Q8SD37, PHIKZ125 in Pseudomonas phage phiKZ

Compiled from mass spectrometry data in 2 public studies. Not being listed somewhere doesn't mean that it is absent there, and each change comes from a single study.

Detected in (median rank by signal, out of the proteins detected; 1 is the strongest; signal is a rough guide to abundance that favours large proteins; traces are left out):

• cultured cells (Pseudomonas aeruginosa with Pseudomonas phage phiKZ) | #1100 of 3000 (2 studies, 900 to 1400)

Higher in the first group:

• phiKZ infection (5 min) vs uninfected, without Juk, in Pseudomonas aeruginosa cells grown in culture: 7.5x (n=3)

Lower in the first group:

• Juk-expressing vs Juk-lacking cells, both infected with phiKZ for 5 min, in Pseudomonas aeruginosa cells grown in culture: 4.2x (n=3)